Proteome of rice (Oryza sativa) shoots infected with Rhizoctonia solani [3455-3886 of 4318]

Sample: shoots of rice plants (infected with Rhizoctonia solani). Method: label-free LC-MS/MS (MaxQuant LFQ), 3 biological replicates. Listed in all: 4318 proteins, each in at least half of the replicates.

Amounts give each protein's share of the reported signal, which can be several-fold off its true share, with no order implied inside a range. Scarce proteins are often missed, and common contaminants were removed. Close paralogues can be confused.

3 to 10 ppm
Gene name,Name
ABCG42,ABC transporter G family member 42
abp,Auxin-binding protein
AMI1,Amidase 1
ASMT1,Acetylserotonin O-methyltransferase 1
ATG8B/ATG8A/ATG8C,Autophagy-related protein 8B
BASS2,"Probable sodium/metabolite cotransporter BASS2, chloroplastic"
BGLU26,Beta-glucosidase 26
CBL1,Calcineurin B-like protein 1
CBL3/CBL2,Calcineurin B-like protein 3
CCC1,Cation-chloride cotransporter 1
CHR719,Probable ATP-dependent DNA helicase CHR719
Cht11,Chitinase 11
COPT5.1,Copper transporter 5.1
CPK3,Calcium-dependent protein kinase 3
CYL4,Cyclase-like protein 4
D14,Strigolactone esterase D14
DAO,2-oxoglutarate-dependent dioxygenase DAO
DMAS1,Deoxymugineic acid synthase 1
DRB1,Double-stranded RNA-binding protein 1
EGY2,"Probable zinc metalloprotease EGY2, chloroplastic"
ESV1,"Protein EARLY STARVATION 1, chloroplastic"
ETFB,"Electron transfer flavoprotein subunit beta, mitochondrial"
EXLA2,Expansin-like A2
EXPA5,Expansin-A5
EXPA6,Expansin-A6
G1L7/G1L8/G1L9,Protein G1-like7
GL1-6,Very-long-chain aldehyde decarbonylase GL1-6
GOS2,Protein translation factor SUI1 homolog
GPA1,Guanine nucleotide-binding protein alpha-1 subunit
GPA3,Protein GLUTELIN PRECURSOR ACCUMULATION 3
GSTF1,Probable glutathione S-transferase GSTF1
HAL3,Phosphopantothenoylcysteine decarboxylase
HCT2,Hydroxycinnamoyltransferase 2
HRD3,ERAD-associated E3 ubiquitin-protein ligase component HRD3
HXK4,"Hexokinase-4, chloroplastic"
IRL1,Plant intracellular Ras-group-related LRR protein 1
IRX14,"Probable beta-1,4-xylosyltransferase IRX14"
KIN13A,Kinesin-like protein KIN-13A
LOC_Os03g01150,Os03g0101100 protein
LOC_Os03g01810,Os03g0108400 protein
LOC_Os03g02030,Folylpolyglutamate synthase
LOC_Os03g03280,Os03g0124200 protein
LOC_Os03g03949,Expressed protein
LOC_Os03g05320,(RAP Annotation release2) Galactose-binding like domain containing protein
LOC_Os03g05812,Expressed protein
LOC_Os03g07580,"Nucleoporin family protein, putative, expressed"
LOC_Os03g12150,Receptor-like serine/threonine-protein kinase
LOC_Os03g12300,"HEAT repeat family protein, expressed"
LOC_Os03g14030,Os03g0243900 protein
LOC_Os03g15540,"HEAT repeat family protein, expressed"
LOC_Os03g15940,LIM-domain protein
LOC_Os03g16210,Os03g0268900 protein
LOC_Os03g17900,"Hydrolase, alpha/beta fold family protein, expressed"
LOC_Os03g22140,Os03g0340700 protein
LOC_Os03g23900,Expressed protein
LOC_Os03g27800,Os03g0395300 protein
LOC_Os03g38230,"Membrane-associated zinc metalloprotease family protein, expressed"
LOC_Os03g40070,beta-aspartyl-peptidase
LOC_Os03g45280,"Dehydrin family protein, expressed"
LOC_Os03g48090,Os03g0685600 protein
LOC_Os03g50740,Expressed protein
LOC_Os03g51240,"glucan endo-1,3-beta-D-glucosidase"
LOC_Os03g51550,Os03g0725400 protein
LOC_Os03g52010,"Lecithin:cholesterol acyltransferase family protein, expressed"
LOC_Os03g52040,Os03g0730400 protein
LOC_Os03g55270,Os03g0760600 protein
LOC_Os03g62020,Harpin-induced protein 1 containing protein
LOC_Os03g62640,Os03g0843500 protein
LOC_Os03g62850,4-coumarate--CoA ligase
LOC_Os03g63090,Actin-related protein 2/3 complex subunit 4
LOC_Os10g01134,Os10g0101200 protein
LOC_Os10g05730,"Armadillo/beta-catenin-like repeat family protein, expressed"
LOC_Os10g07290,"glucan endo-1,3-beta-D-glucosidase"
LOC_Os10g08840,Maspardin
LOC_Os10g32300,Os10g0460900 protein
LOC_Os10g35220,"KH domain containing protein, expressed"
LOC_Os10g36350,"MSP domain containing protein, expressed"
LOC_Os10g36500,Os10g0508700 protein
LOC_Os10g37110,Os10g0515200 protein
LOC_Os10g37280,Os10g0516800 protein
LOC_Os10g39120,Os10g0536000 protein
LOC_Os10g41460,Expressed protein
LOC_Os10g42090,"Nuclear protein E3-3, isoform a, putative, expressed"
LOC_Os10g42320,60S ribosomal export protein NMD3
LOC_Os10g42630,(RAP Annotation release2) NERD domain containing protein
LOC_Os10g42940,ADP-ribosylation factor
LOC_Os11g01420,Ribosome assembly factor mrt4
LOC_Os11g03380,Expressed protein
LOC_Os11g11490,Os11g0222000 protein
LOC_Os11g12050,"NBS-LRR type disease resistance protein, putative, expressed"
LOC_Os11g29700,Expressed protein
LOC_Os11g37950,"Barwin, putative, expressed"
LOC_Os11g40100,Os11g0615200 protein
LOC_Os11g43600,Os11g0657100 protein
LOC_Os11g48030,Elongin-C
LOC_Os12g05090,peptidylprolyl isomerase
LOC_Os12g06100,Os12g0157200 protein
LOC_Os12g06220,"Harpin-induced protein 1 containing protein, expressed"
LOC_Os12g07450,Os12g0172500 protein
LOC_Os12g10720,glutathione transferase
LOC_Os12g14080,Large ribosomal subunit protein mL54
LOC_Os12g19040,Expressed protein
LOC_Os12g31460,"DnaJ domain containing protein, expressed"
LOC_Os12g31640,Os12g0500700 protein
LOC_Os12g35290,Conserved oligomeric Golgi complex subunit 8
LOC_Os12g37510,Glycosyltransferase
LOC_Os12g38490,"GRAS family transcription factor containing protein, expressed"
LOC_Os12g43520,"CbbY protein, putative, expressed"
LOX1.1,Linoleate 9S-lipoxygenase 2
LST8,Target of rapamycin complex subunit LST8
MAP70.1/MAP70.2,Microtubule-associated protein 70-1
MAP70.3,Microtubule-associated protein 70-3
MDAR1,"Monodehydroascorbate reductase 1, peroxisomal"
MED20,Mediator of RNA polymerase II transcription subunit 20
MSRB1,"Peptide methionine sulfoxide reductase B1, chloroplastic"
MTP3,Metal tolerance protein 3
MUB3,Membrane-anchored ubiquitin-fold protein 3
nad1,NADH-ubiquinone oxidoreductase chain 1
NPR5,BTB/POZ domain and ankyrin repeat-containing protein NPR5
OEP21,"Outer envelope pore protein 21, chloroplastic"
Os01g0110400,Os01g0110400 protein
Os01g0140100,Os01g0140100 protein
Os01g0140400,Os01g0140400 protein
Os01g0166100,Probable staphylococcal-like nuclease CAN1
Os01g0169900,Os01g0169900 protein
Os01g0172600,peroxidase
Os01g0188100,Os01g0188100 protein
Os01g0200400,Os01g0200400 protein
Os01g0251000,Os01g0251000 protein
Os01g0355600,Os01g0355600 protein
Os01g0546800,Pectate lyase
Os01g0558850,Os01g0558850 protein
Os01g0580500,Os01g0580500 protein
Os01g0581300,lycopene beta-cyclase
Os01g0616600,Os01g0616600 protein
Os01g0616900,CTP synthase
Os01g0620100,Os01g0620100 protein
Os01g0626100,Os01g0626100 protein
Os01g0631900,Os01g0631900 protein
Os01g0648600,Os01g0648600 protein
Os01g0652800,Os01g0652800 protein
Os01g0667600,Os01g0667600 protein
Os01g0672500,Os01g0672500 protein
Os01g0715800,Os01g0715800 protein
Os01g0716200,Os01g0716200 protein
Os01g0746200,Nuclear pore complex protein Nup85
Os01g0764900,Os01g0764900 protein
Os01g0771900,beta-glucosidase
Os01g0793200,Os01g0793200 protein
Os01g0796400,Os01g0796400 protein
Os01g0830100,NADH:ubiquinone reductase (non-electrogenic)
Os01g0834200,V-type proton ATPase subunit a
Os01g0835500,Os01g0835500 protein
Os01g0850900,Os01g0850900 protein
Os01g0851000,Os01g0851000 protein
Os01g0856600,Os01g0856600 protein
Os01g0875500,Beta-galactosidase 3
Os01g0889900,Receptor-like serine/threonine-protein kinase
Os01g0891300,Os01g0891300 protein
Os01g0929100,Os01g0929100 protein
Os01g0934100,Os01g0934100 protein
Os01g0936800,Os01g0936800 protein
Os01g0959000,Os01g0959000 protein
Os01g0966300,Os01g0966300 protein
Os02g0106966,Os02g0106966 protein
Os02g0115600,Os02g0115600 protein
Os02g0161200,Zinc finger CCCH domain-containing protein 13
Os02g0164800,Ubiquitin thioesterase OTU
Os02g0167100,Os02g0167100 protein
Os02g0173800,ALA-interacting subunit
Os02g0176700,Calcium-transporting ATPase
Os02g0217500,Protein CLP1 homolog
Os02g0219400,Os02g0219400 protein
Os02g0250400,Os02g0250400 protein
Os02g0281000,protein-serine/threonine phosphatase
Os02g0326600,Os02g0326600 protein
Os02g0435000,Translocation protein SEC62
Os02g0462900,Os02g0462900 protein
Os02g0505400,Exocyst subunit Exo70 family protein
Os02g0557600,Os02g0557600 protein
Os02g0564000,glutathione transferase
Os02g0575500,Os02g0575500 protein
Os02g0606000,Os02g0606000 protein
Os02g0608400,Mitochondrial proton/calcium exchanger protein
Os02g0610400,Os02g0610400 protein
Os02g0636300/Os03g0219700,DEAD-box ATP-dependent RNA helicase 47A
Os02g0643000,Os02g0643000 protein
Os02g0668400,Os02g0668400 protein
Os02g0670400,Os02g0670400 protein
Os02g0684300,Os02g0684300 protein
Os02g0702800,Os02g0702800 protein
Os02g0705400,Os02g0705400 protein
Os02g0720200,Os02g0720200 protein
Os02g0720600,Os02g0720600 protein
Os02g0725600,tRNA (guanine(9)-N(1))-methyltransferase
Os02g0733800,Os02g0733800 protein
Os02g0734800,Os02g0734800 protein
Os02g0735100,Os02g0735100 protein
Os02g0736500,Nicastrin
Os02g0741800,Os02g0741800 protein
Os02g0768700,Os02g0768700 protein
Os02g0789600,Os02g0789600 protein
Os02g0794400,Os02g0794400 protein
Os02g0802400,Os02g0802400 protein
Os02g0810300,Os02g0810300 protein
Os02g0826200,(RAP Annotation release2) dTDP-4-dehydrorhamnose reductase family protein
Os02g0827300,Os02g0827300 protein
Os02g0834700,Os02g0834700 protein
Os03g0105300,Os03g0105300 protein
Os03g0107400,Os03g0107400 protein
Os03g0140500,Os03g0140500 protein
Os03g0176700,Os03g0176700 protein
Os03g0211500,Os03g0211500 protein
Os03g0255200,Os03g0255200 protein
Os03g0294200,Os03g0294200 protein
Os03g0297800,Os03g0297800 protein
Os03g0308500,DEAD-box ATP-dependent RNA helicase 24
Os03g0320100,Os03g0320100 protein
Os03g0387000,Os03g0387000 protein
Os03g0648900,5'-nucleotidase
Os03g0704100,Os03g0704100 protein
Os03g0738900,Os03g0738900 protein
Os03g0766900,Proteasome assembly chaperone 2
Os03g0786900,Os03g0786900 protein
Os03g0805600,Os03g0805600 protein
Os03g0824100,Os03g0824100 protein
Os03g0857500,Os03g0857500 protein
Os04g0102600,Os04g0102600 protein
Os04g0105500,UMP-CMP kinase 2
Os04g0106000,Os04g0106000 protein
Os04g0116600,Os04g0116600 protein
Os04g0117100,Os04g0117100 protein
Os04g0165400,Os04g0165400 protein
Os04g0223000,Os04g0223000 protein
Os04g0252200,Probable cleavage and polyadenylation specificity factor subunit 1
Os04g0252400,Probable protein transport Sec1a
Os04g0266900,transketolase
Os04g0272700,Glycosyltransferase
Os04g0276600,OSJNBa0009K15.9 protein
Os04g0354600,Fatty acyl-CoA reductase
Os04g0378200,Os04g0378200 protein
Os04g0429800,Nicotinate phosphoribosyltransferase
Os04g0435500,Os04g0435500 protein
Os04g0458300,Aldose 1-epimerase
Os04g0485100,Serine/threonine protein phosphatase 2A regulatory subunit
Os04g0490100,Protoporphyrinogen oxidase
Os04g0496800,Mitochondrial proton/calcium exchanger protein
Os04g0501700,Gamma-tubulin complex component
Os04g0514400,Os04g0514400 protein
Os04g0519900,Os04g0519900 protein
Os04g0524400,Os04g0524400 protein
Os04g0525900,Os04g0525900 protein
Os04g0539800,Os04g0539800 protein
Os04g0555500,Os04g0555500 protein
Os04g0561600,Os04g0561600 protein
Os04g0599400,Phospholipid scramblase
Os04g0635700,Os04g0635700 protein
Os04g0642000,Os04g0642000 protein
Os04g0649700,non-specific serine/threonine protein kinase
Os04g0649900,Os04g0649900 protein
Os04g0670800,UBX domain-containing protein
Os04g0678200,Os04g0678200 protein
Os04g0689900,Os04g0689900 protein
Os04g0690300,Os04g0690300 protein
Os05g0110100,Os05g0110100 protein
Os05g0120200,ABC transporter G family member 5
Os05g0149400,1-aminocyclopropane-1-carboxylate oxidase
Os05g0178000,Os05g0178000 protein
Os05g0235800,DNA replication licensing factor MCM6
Os05g0241000,Os05g0241000 protein
Os05g0268500,Carboxypeptidase
Os05g0345400,Os05g0345400 protein
Os05g0346100,Os05g0346100 protein
Os05g0362500,Os05g0362500 protein
Os05g0383000,Mitochondrial fission 1 protein
Os05g0392700,Os05g0392700 protein
Os05g0395300,Os05g0395300 protein
Os05g0406800,non-specific serine/threonine protein kinase
Os05g0412800,glutathione transferase
Os05g0443800,Os05g0443800 protein
Os05g0459700,Os05g0459700 protein
Os05g0480400,Os05g0480400 protein
Os05g0494500,Os05g0494500 protein
Os05g0512400,Os05g0512400 protein
Os05g0526400,Reticulon-like protein
Os05g0548900,phosphoethanolamine N-methyltransferase
Os05g0563100,Os05g0563100 protein
Os05g0567300,"GTPase ERA-like, chloroplastic"
Os06g0119100,Os06g0119100 protein
Os06g0121500,Os06g0121500 protein
Os06g0129300,Os06g0129300 protein
Os06g0183800,Os06g0183800 protein
Os06g0208300,Os06g0208300 protein
Os06g0246000,G-box binding protein
Os06g0275900,Os06g0275900 protein
Os06g0300600,Large ribosomal subunit protein mL46
Os06g0301300,Os06g0301300 protein
Os06g0320000,Thioredoxin-like protein Clot
Os06g0328400,Os06g0328400 protein
Os06g0351500,Os06g0351500 protein
Os06g0553200,Os06g0553200 protein
Os06g0560400,Os06g0560400 protein
Os06g0572400,Os06g0572400 protein
Os06g0593800,Glycosyltransferase
Os06g0653900,Os06g0653900 protein
Os06g0664100,Os06g0664100 protein
Os06g0664300,Os06g0664300 protein
Os06g0679800,Os06g0679800 protein
Os06g0680700,Os06g0680700 protein
Os06g0682700,Os06g0682700 protein
Os06g0686400,Os06g0686400 protein
Os06g0697200/Os02g0150100,DEAD-box ATP-dependent RNA helicase 35B
Os06g0715600,BRISC and BRCA1-A complex member 2
Os06g0725200,Os06g0725200 protein
Os06g0728800,Os06g0728800 protein
Os07g0143700,DEAD-box ATP-dependent RNA helicase 53
Os07g0169600,Os07g0169600 protein
Os07g0176500,non-specific serine/threonine protein kinase
Os07g0178900,RuvB-like helicase
Os07g0182100,Os07g0182100 protein
Os07g0202900,Small ribosomal subunit protein mS29
Os07g0207400,Small ribosomal subunit protein uS5
Os07g0249600,Os07g0249600 protein
Os07g0295400,Os07g0295400 protein
Os07g0295800,Os07g0295800 protein
Os07g0445600,Os07g0445600 protein
Os07g0485400,Os07g0485400 protein
Os07g0490300,Os07g0490300 protein
Os07g0508000,RNA helicase
Os07g0526400,Os07g0526400 protein
Os07g0551300,Receptor-like serine/threonine-protein kinase
Os07g0556300,Os07g0556300 protein
Os07g0558800,Os07g0558800 protein
Os07g0561500,Os07g0561500 protein
Os07g0565700,Os07g0565700 protein
Os07g0584500,Os07g0584500 protein
Os07g0586000,Os07g0586000 protein
Os07g0604500,Os07g0604500 protein
Os07g0619100,Os07g0619100 protein
Os07g0639600,Os07g0639600 protein
Os07g0658200,Os07g0658200 protein
Os07g0661300,Ubiquitin carboxyl-terminal hydrolase
Os07g0663600,Os07g0663600 protein
Os07g0683600,Os07g0683600 protein
Os07g0687500,Os07g0687500 protein
Os08g0127100,Os08g0127100 protein
Os08g0152600,Os08g0152600 protein
Os08g0176100,Phosphopantothenate--cysteine ligase 2
Os08g0178100,Os08g0178100 protein
Os08g0187800,Os08g0187800 protein
Os08g0300200,Os08g0300200 protein
Os08g0414700,"alpha,alpha-trehalose-phosphate synthase (UDP-forming)"
Os08g0422000,Os08g0422000 protein
Os08g0440000,Golgi SNAP receptor complex member 1
Os08g0459700,Germin-like protein 8-13
Os08g0476300,Os08g0476300 protein
Os08g0483200,Os08g0483200 protein
Os08g0500300,Probable protein phosphatase 2C 66
Os08g0505900,non-specific serine/threonine protein kinase
Os08g0517200,P-type Ca(2+) transporter
Os08g0566900,Os08g0566900 protein
Os09g0123100,Os09g0123100 protein
Os09g0284200,Serine/threonine-protein phosphatase
Os09g0314300,Os09g0314300 protein
Os09g0364000,Zinc finger CCCH domain-containing protein 59
Os09g0372400,Os09g0372400 protein
Os09g0373000,Mitochondrial pyruvate carrier
Os09g0375400,Os09g0375400 protein
Os09g0386500,Os09g0386500 protein
Os09g0397700,Os09g0397700 protein
Os09g0402100,HMG-Y-related protein A
Os09g0446200,Os09g0446200 protein
Os09g0453500,Os09g0453500 protein
Os09g0461700,Os09g0461700 protein
Os09g0462700,Os09g0462700 protein
Os09g0465800,Os09g0465800 protein
Os09g0470900,Os09g0470900 protein
Os09g0476100,Os09g0476100 protein
Os09g0503100,Os09g0503100 protein
Os09g0532700,Os09g0532700 protein
Os09g0565400,Os09g0565400 protein
Os09g0568800,40S ribosomal protein S25
Os10g0394200,Os10g0394200 protein
Os10g0412050,Os10g0412050 protein
Os10g0475100,Os10g0475100 protein
Os10g0509200,Os10g0509200 protein
Os10g0516300,"Electron transfer flavoprotein-ubiquinone oxidoreductase, mitochondrial"
Os10g0530500,Os10g0530500 protein
Os10g0578000,Os10g0578000 protein
Os11g0244800,PHD finger protein ALFIN-LIKE 8
Os11g0248200,Os11g0248200 protein
Os11g0284900,Glutathione peroxidase
Os11g0303500,Os11g0303500 protein
Os11g0573000,ubiquitinyl hydrolase 1
Os11g0577800,Os11g0577800 protein
Os11g0610900,Os11g0610900 protein
Os11g0687200,Os11g0687200 protein
Os12g0112200,Os12g0112200 protein
Os12g0163700,Actin
Os12g0285500,Probable Ufm1-specific protease
Os12g0287300,Os12g0287300 protein
Os12g0405100/Os11g0472000,Zinc finger CCCH domain-containing protein 66
Os12g0478200,Os12g0478200 protein
OSJNBa0032E21.09,"Heavy metal-associated domain containing protein, expressed"
P0045D08.120,Chloride channel protein
P0413G02.28,Os01g0777200 protein
P0482D04.4,Enoyl CoA hydratase-like protein
P0617C02.121,Os07g0105900 protein
PEX11-1,Peroxisomal membrane protein 11-1
PHT1-1,Inorganic phosphate transporter 1-1
PIN1A,Auxin efflux carrier component 1a
PNP2,"Polyribonucleotide nucleotidyltransferase 2, mitochondrial"
POLD1,DNA polymerase delta catalytic subunit
PP2C13,"Probable protein phosphatase 2C member 13, mitochondrial"
PSD2,Phosphatidylserine decarboxylase proenzyme 2
PYRC,"Dihydroorotase, mitochondrial"
R40G3,Ricin B-like lectin R40G3
RPL2,Large ribosomal subunit protein uL2m
rps13,Small ribosomal subunit protein uS13m
rps14,Small ribosomal subunit protein uS14c
SAPK2/SAPK10,Serine/threonine-protein kinase SAPK2
SCP26,Serine carboxypeptidase-like 26
SKP20,SKP1-like protein 20
SRP19,Signal recognition particle 19 kDa protein
SUS3,Sucrose synthase 3
SUT1,Sucrose transport protein SUT1
TGA2.2/TGA2.1,Transcription factor TGA2.2
UMPS2,Uridine 5'-monophosphate synthase
UROS,"Uroporphyrinogen-III synthase, chloroplastic"
VPS9A,Vacuolar protein sorting-associated protein 9A
WSS1,Receptor protein kinase WSS1
XCT,Protein XAP5 CIRCADIAN TIMEKEEPER